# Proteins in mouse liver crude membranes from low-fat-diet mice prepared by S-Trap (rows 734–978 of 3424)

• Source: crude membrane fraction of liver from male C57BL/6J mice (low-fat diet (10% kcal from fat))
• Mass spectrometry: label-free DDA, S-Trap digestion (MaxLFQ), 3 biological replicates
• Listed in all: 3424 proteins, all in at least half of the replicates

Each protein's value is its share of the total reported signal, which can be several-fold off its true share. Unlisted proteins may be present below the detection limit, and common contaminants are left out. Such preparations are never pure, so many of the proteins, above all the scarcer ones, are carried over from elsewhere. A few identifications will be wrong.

Ybx1: 180 ppm, usual location: cytoplasm and nucleus; Ap2a2: 180 ppm, usual location: cell membrane and membrane; Tmem126a: 180 ppm, usual location: mitochondrion; Hnrnpd: 180 ppm, usual location: nucleus and cytoplasm; Ndufb8: 180 ppm, usual location: mitochondrion; Eif4a2: 180 ppm; Faah: 180 ppm, usual location: endoplasmic reticulum and Golgi; Ndufb7: 180 ppm, usual location: mitochondrion; Pgd: 180 ppm, usual location: cytoplasm.
Apoc1: 180 ppm, usual location: secreted; Pcyt2: 180 ppm; Phka2: 180 ppm, usual location: cell membrane; Eprs1: 170 ppm, usual location: cytoplasm and cytosol; Idh3a: 170 ppm, usual location: mitochondrion; Copa: 170 ppm, usual location: cytoplasm and Golgi; Nipsnap3b: 170 ppm, usual location: cytoplasm and cytosol; Tdo2: 170 ppm; Mug1: 170 ppm, usual location: secreted.
Gckr: 170 ppm, usual location: cytoplasm and nucleus; Psmc3: 170 ppm, usual location: cytoplasm and nucleus; Atl3: 170 ppm, usual location: endoplasmic reticulum; H6pd: 170 ppm, usual location: endoplasmic reticulum; Psmc6: 170 ppm, usual location: cytoplasm and nucleus; Cyp2j5: 170 ppm, usual location: endoplasmic reticulum and microsome membrane; C3: 170 ppm, usual location: secreted and cell surface; Slc38a3: 170 ppm, usual location: cell membrane and basolateral cell membrane; Pls3: 170 ppm, usual location: cytoplasm.
Glyctk: 170 ppm, usual location: cytoplasm; Dnpep: 170 ppm, usual location: cytoplasm; Lmna: 170 ppm, usual location: nucleus and nucleoplasm; Tgm2: 170 ppm, usual location: cytoplasm and cytosol; Sec61b: 170 ppm, usual location: endoplasmic reticulum; Grpel1: 170 ppm, usual location: mitochondrion; Kgd4: 170 ppm, usual location: mitochondrion; Cpox: 170 ppm, usual location: mitochondrion; Ccdc47: 170 ppm, usual location: endoplasmic reticulum and rough endoplasmic reticulum membrane.
Cyp4a12a: 170 ppm, usual location: endoplasmic reticulum and microsome membrane; Arhgdia: 170 ppm, usual location: cytoplasm; Ldhd: 170 ppm, usual location: mitochondrion; Sec23a: 170 ppm, usual location: cytoplasmic vesicle and copii-coated vesicle membrane; Hnrnpu: 170 ppm, usual location: nucleus and chromosome; Hnrnpc: 160 ppm, usual location: nucleus; Gchfr: 160 ppm, usual location: nucleus and cytoplasm; Cyp2c40: 160 ppm, usual location: endoplasmic reticulum and microsome membrane; H2ac21: 160 ppm, usual location: nucleus and chromosome.
Sult1d1: 160 ppm, usual location: cytoplasm; Slc16a1: 160 ppm, usual location: cell membrane and basolateral cell membrane; Lactb: 160 ppm, usual location: mitochondrion; Rab10: 160 ppm, usual location: cytoplasmic vesicle membrane and Golgi; Hsd17b8: 160 ppm, usual location: mitochondrion; Gc: 160 ppm, usual location: secreted; Fads1: 160 ppm, usual location: endoplasmic reticulum and mitochondrion; Myl12b: 160 ppm; Cyp3a13: 160 ppm, usual location: endoplasmic reticulum and microsome membrane.
Rdh11: 160 ppm, usual location: endoplasmic reticulum; Cyp1a2: 160 ppm, usual location: endoplasmic reticulum and microsome membrane; Fgb: 160 ppm, usual location: secreted; Rab1b: 160 ppm, usual location: cytoplasm and membrane; Ctsb: 160 ppm, usual location: lysosome and melanosome; Fads2: 160 ppm, usual location: endoplasmic reticulum; Serbp1: 160 ppm, usual location: cytoplasm and nucleus; Anxa4: 160 ppm, usual location: zymogen granule membrane; Tars1: 160 ppm, usual location: cytoplasm.
Tma7: 160 ppm; Bckdhb: 160 ppm, usual location: mitochondrion; Pdxk: 160 ppm, usual location: cytoplasm and cytosol; Igkc: 150 ppm; Hp: 150 ppm, usual location: secreted; Sephs2: 150 ppm; Ctrb1: 150 ppm, usual location: secreted and extracellular space; Gldc: 150 ppm, usual location: mitochondrion; Dhfr: 150 ppm, usual location: mitochondrion and cytoplasm.
Ncl: 150 ppm, usual location: nucleus and nucleolus; C1qbp: 150 ppm, usual location: mitochondrion and nucleus; Upb1: 150 ppm, usual location: cytoplasm; Nadk2: 150 ppm, usual location: mitochondrion; Smarca5: 150 ppm, usual location: nucleus and chromosome; Psmc4: 150 ppm, usual location: cytoplasm and nucleus; Psmd4: 150 ppm; Pgls: 150 ppm, usual location: cytoplasm; Sfpq: 150 ppm, usual location: nucleus and cytoplasm.
Mmut: 150 ppm, usual location: mitochondrion and cytoplasm; Atp2a1: 150 ppm, usual location: endoplasmic reticulum and sarcoplasmic reticulum membrane; Chchd3: 150 ppm, usual location: mitochondrion and cytoplasm; Fam162a: 150 ppm, usual location: mitochondrion; Manf: 150 ppm, usual location: secreted and endoplasmic reticulum; Fabp3: 150 ppm, usual location: cytoplasm; Txndc5: 150 ppm, usual location: endoplasmic reticulum; Cyp2a5: 150 ppm, usual location: endoplasmic reticulum and microsome membrane; Tmem19: 150 ppm, usual location: membrane.
Samm50: 150 ppm, usual location: mitochondrion and cytoplasm; Xylb: 150 ppm; Isoc1: 150 ppm; Rap1b: 150 ppm, usual location: cell membrane and cytoplasm; Acsm5: 150 ppm, usual location: mitochondrion; Acad10: 150 ppm; Trap1: 150 ppm, usual location: mitochondrion; Psme2: 150 ppm; Capza2: 150 ppm.
Gnai2: 150 ppm, usual location: cytoplasm and cytoskeleton; Nucb1: 150 ppm, usual location: Golgi and cytoplasm; Hebp1: 150 ppm, usual location: cytoplasm; Kars1: 140 ppm, usual location: cytoplasm and cytosol; Gstt3: 140 ppm, usual location: cytoplasm; Cdc42: 140 ppm, usual location: cell membrane and midbody; St13: 140 ppm, usual location: cytoplasm; Rab14: 140 ppm, usual location: recycling endosome and early endosome membrane; Rars1: 140 ppm, usual location: cytoplasm and cytosol.
Stom: 140 ppm, usual location: cell membrane and cytoplasm; Ptgr3: 140 ppm, usual location: peroxisome; Acbd5: 140 ppm, usual location: peroxisome; Ifitm3: 140 ppm, usual location: cell membrane and late endosome membrane; Prkcsh: 140 ppm, usual location: endoplasmic reticulum; Fabp4: 140 ppm, usual location: cytoplasm and nucleus; Acot4: 140 ppm, usual location: peroxisome; Pm20d1: 140 ppm, usual location: secreted; Psmd8: 140 ppm.
Ctsh: 140 ppm, usual location: lysosome; Snrpd2: 140 ppm, usual location: cytoplasm and cytosol; Dpyd: 140 ppm, usual location: cytoplasm; Ak4: 140 ppm, usual location: mitochondrion; Serpina1d: 140 ppm, usual location: secreted; Mccc2: 140 ppm, usual location: mitochondrion; Apoa2: 140 ppm, usual location: secreted; Nup155: 140 ppm, usual location: nucleus and nuclear pore complex; Mrpl12: 140 ppm, usual location: mitochondrion.
Prpsap1: 140 ppm; Hsd3b5: 140 ppm, usual location: endoplasmic reticulum and mitochondrion; Mtnd4: 140 ppm, usual location: mitochondrion; Slc25a4: 140 ppm, usual location: mitochondrion and membrane; Tmem256: 140 ppm, usual location: membrane; Entpd5: 140 ppm, usual location: endoplasmic reticulum and secreted; Ndufa1: 140 ppm, usual location: mitochondrion; Tomm70: 140 ppm, usual location: mitochondrion; Mogs: 140 ppm, usual location: endoplasmic reticulum.
Ddx5: 140 ppm, usual location: nucleus and nucleolus; Rab18: 140 ppm, usual location: endoplasmic reticulum and Golgi; Iyd: 140 ppm, usual location: cell membrane and cytoplasmic vesicle membrane; Acss2: 140 ppm, usual location: cytoplasm and cytosol; Slc4a1: 140 ppm, usual location: cell membrane and basolateral cell membrane; Rhoa: 140 ppm, usual location: cell membrane and cytoplasm; Snip1: 140 ppm, usual location: nucleus; Cd36: 130 ppm, usual location: cell membrane and apical cell membrane; Bhmt2: 130 ppm.
Lgals1: 130 ppm, usual location: secreted and extracellular space; Sumo2: 130 ppm, usual location: nucleus and pml body; Mgll: 130 ppm, usual location: cytoplasm and cytosol; Uqcrh: 130 ppm, usual location: mitochondrion; Aldh5a1: 130 ppm, usual location: mitochondrion; Lman2: 130 ppm, usual location: Golgi; Tmem30a: 130 ppm, usual location: membrane and cell membrane; Rab7a: 130 ppm, usual location: cytoplasmic vesicle and phagosome membrane; Atp6v0c: 130 ppm, usual location: cytoplasmic vesicle and clathrin-coated vesicle membrane.
Actn1: 130 ppm, usual location: cytoplasm and cytoskeleton; Bpnt1: 130 ppm; Dcxr: 130 ppm, usual location: membrane and apical cell membrane; Psmb8: 130 ppm, usual location: cytoplasm and nucleus; Pgp: 130 ppm; Tubb5: 130 ppm, usual location: cytoplasm and cytoskeleton; Pura: 130 ppm, usual location: nucleus; Psmd12: 130 ppm; Mocs3: 130 ppm, usual location: cytoplasm and cytosol.
Mpst: 130 ppm, usual location: cytoplasm and mitochondrion; Atp11c: 130 ppm, usual location: cell membrane and endoplasmic reticulum; Actr3: 130 ppm, usual location: cytoplasm and cytoskeleton; Eif2s3x: 130 ppm, usual location: cytoplasm and cytosol; Paqr9: 130 ppm, usual location: cell membrane; Copg1: 130 ppm, usual location: cytoplasm and cytosol; Bbox1: 130 ppm, usual location: cytoplasm; Ppp2r1a: 130 ppm, usual location: cytoplasm and nucleus; Bag3: 130 ppm, usual location: nucleus and cytoplasm.
Pcbp2: 130 ppm, usual location: nucleus and cytoplasm; Ostc: 130 ppm, usual location: endoplasmic reticulum and membrane; Tpd52l2: 130 ppm; Pter: 130 ppm, usual location: cytoplasm and cytosol; Dstn: 130 ppm; Syncrip: 130 ppm, usual location: nucleus and nucleoplasm; Cap1: 130 ppm, usual location: cell membrane; Tspo: 130 ppm, usual location: mitochondrion and membrane; Apmap: 130 ppm, usual location: membrane.
Fech: 130 ppm, usual location: mitochondrion; H2-D1: 130 ppm, usual location: membrane; Hspa4: 130 ppm, usual location: cytoplasm; Fkbp3: 130 ppm, usual location: nucleus; Mlec: 130 ppm, usual location: endoplasmic reticulum; Sacm1l: 130 ppm, usual location: endoplasmic reticulum and Golgi; Gls2: 130 ppm, usual location: mitochondrion; Itgb1: 130 ppm, usual location: cell membrane and cell projection; Acy3: 130 ppm, usual location: apical cell membrane and cytoplasm.
Rad23b: 130 ppm, usual location: nucleus and cytoplasm; Btf3: 130 ppm, usual location: cytoplasm and nucleus; Cbr4: 120 ppm, usual location: mitochondrion; Fkbp1a: 120 ppm, usual location: cytoplasm and cytosol; Gsr: 120 ppm, usual location: mitochondrion and cytoplasm; H2-K1: 120 ppm, usual location: membrane; Arpc2: 120 ppm, usual location: cytoplasm and cytoskeleton; Hnrnpm: 120 ppm, usual location: nucleus; Ddb1: 120 ppm, usual location: cytoplasm and nucleus.
Copb2: 120 ppm, usual location: cytoplasm and cytosol; Aars1: 120 ppm, usual location: cytoplasm and nucleus; Tpp2: 120 ppm, usual location: cytoplasm and nucleus; Gclm: 120 ppm; Pxmp2: 120 ppm, usual location: peroxisome; Tpm2: 120 ppm, usual location: cytoplasm and cytoskeleton; Rer1: 120 ppm, usual location: Golgi; Cyp4f14: 120 ppm, usual location: endoplasmic reticulum and microsome membrane; Hacd2: 120 ppm, usual location: endoplasmic reticulum.
Vars1: 120 ppm; Acadsb: 120 ppm, usual location: mitochondrion; Letm1: 120 ppm, usual location: mitochondrion; Ttc38: 120 ppm; Capzb: 120 ppm, usual location: cytoplasm and cytoskeleton; Anp32a: 120 ppm, usual location: nucleus and cytoplasm; Rtn3: 120 ppm, usual location: endoplasmic reticulum and Golgi; Serpinc1: 120 ppm, usual location: secreted and extracellular space; Ncln: 120 ppm, usual location: endoplasmic reticulum.
Fbl: 120 ppm, usual location: nucleus and nucleolus; Gnb1: 120 ppm; Hsd17b6: 120 ppm, usual location: microsome membrane and early endosome membrane; Sec22b: 120 ppm, usual location: endoplasmic reticulum and Golgi; Xdh: 120 ppm, usual location: cytoplasm and peroxisome; Gamt: 120 ppm, usual location: cell projection and microvillus; Farsb: 120 ppm, usual location: cytoplasm; Ctsa: 120 ppm, usual location: lysosome; Iigp1: 110 ppm, usual location: cytoplasm and nucleus.
Rnh1: 110 ppm, usual location: cytoplasm and nucleus; Plec: 110 ppm, usual location: cytoplasm and cytoskeleton; Rap1a: 110 ppm, usual location: cell membrane and cell junction; Thnsl2: 110 ppm; Clta: 110 ppm, usual location: cytoplasmic vesicle membrane and membrane; Wdr1: 110 ppm, usual location: cytoplasm and cytoskeleton; Arpc5: 110 ppm, usual location: cytoplasm and cytoskeleton; Snrpb: 110 ppm, usual location: cytoplasm and cytosol; Sec31a: 110 ppm, usual location: cytoplasm and cytoplasmic vesicle.
Ppa2: 110 ppm, usual location: mitochondrion; Tmem33: 110 ppm, usual location: endoplasmic reticulum and melanosome; Gtf2b: 110 ppm, usual location: nucleus and chromosome; Hspb1: 110 ppm, usual location: cytoplasm and nucleus; Anpep: 110 ppm, usual location: cell membrane; Nt5c: 110 ppm, usual location: cytoplasm; Mvp: 110 ppm, usual location: cytoplasm and nucleus; Apool: 110 ppm, usual location: mitochondrion; Mydgf: 110 ppm, usual location: secreted and endoplasmic reticulum.
Clpp: 110 ppm, usual location: mitochondrion; Nudt12: 110 ppm, usual location: cytoplasm and peroxisome.